RNC1 (Ribonuclease III domain-containing protein RNC1, chloroplastic) in Arabidopsis thaliana

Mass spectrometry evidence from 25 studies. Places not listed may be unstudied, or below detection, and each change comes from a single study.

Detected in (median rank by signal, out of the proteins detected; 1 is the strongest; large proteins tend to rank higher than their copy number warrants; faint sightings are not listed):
  whole plant; #1900 of 4800 (4 studies, 1100 to 2100)
  rosette; #2300 of 4600 (2 studies, 2200 to 2300)
  shoot; #2400 of 4400 (3 studies, 1400 to 3300)
  seedling; #2700 of 5000 (10 studies, middle half 2100 to 3000)

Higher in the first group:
  seeds of Arabidopsis thaliana accession Col-0 | imbibed (48 h) vs after-ripened seeds, monosomal fraction | 25× (n=3)
  seedlings of Arabidopsis thaliana Col-0 | clpc1 mutant vs wild type | 9.6× (n=3)
  seedlings of Arabidopsis thaliana Col-0 | gun1-101 clpc1 double mutant (20 days) vs wild type (11 days) | 6.2× (n=3)
  shoots of Arabidopsis thaliana seedlings | 48 h phosphate resupply vs continued phosphate starvation | 7× (n=4)

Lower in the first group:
  seeds of Arabidopsis thaliana accession Cvi-0 vs seeds of Arabidopsis thaliana accession Col-0 | Cvi-0 vs Col-0, imbibed seeds, monosomal fraction | 11× (n=3)
  seeds of Arabidopsis thaliana accession Cvi-0 vs seeds of Arabidopsis thaliana accession Col-0 | Cvi-0 vs Col-0, imbibed seeds, polysomal fraction | 6.6× (n=3)
  seedlings of Arabidopsis thaliana Col-0 | 150 mM NaCl for 2 days vs untreated, in Col-0 | quantified only in Col-0 control (n=3)
  6-day-old Arabidopsis thaliana Col-0 seedlings | lincomycin vs untreated, in Col-0 | 1.7× (n=3)
  Arabidopsis thaliana Col-0 plants | carbon starvation vs control with carbon | 2.8× (n=4)
  Arabidopsis thaliana Col-0 plants | nitrogen starvation vs control with nitrogen | 5.8× (n=4)
  Arabidopsis thaliana plants | carbon starvation vs control with carbon, in atg5 knockout | 1.7× (n=4)
  Arabidopsis thaliana plants | nitrogen starvation vs control with nitrogen, in atg5 knockout | quantified only in atg5 control (n=4); this study has 4 more such comparisons

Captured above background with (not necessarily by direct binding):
  oligo(dT) RNA interactome capture pull-downs from leaves of mature Arabidopsis thaliana Col-0 plants | UV crosslinked vs non-crosslinked oligo(dT) capture | quantified only in UV crosslinked (n=4)
  anti-GFP pull-downs from 5-day-old Arabidopsis thaliana seedlings | TML-GFP pull-down vs Col-0 control pull-down | quantified only in TML-GFP bait (n=3)
  anti-GFP pull-downs from total extracts of 10-day-old Arabidopsis thaliana seedlings | ACINUS-VENUS-TurboID pull-down vs YFP-TurboID control pull-down | 2.5× (n=3)